## DAGLB Diacylglycerol lipase beta in Chlorocebus sabaeus

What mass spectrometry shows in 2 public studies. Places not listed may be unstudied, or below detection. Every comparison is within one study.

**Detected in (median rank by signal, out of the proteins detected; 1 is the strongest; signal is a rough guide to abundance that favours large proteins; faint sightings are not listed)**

- Vero E6 cells; no. 2600 of 4000 (1 study)
- Vero E6 cells (Chlorocebus sabaeus with Severe acute respiratory syndrome coronavirus 2); no. 2800 of 4300 (1 study)
- COS-7 cells; no. 5000 of 7900 (1 study)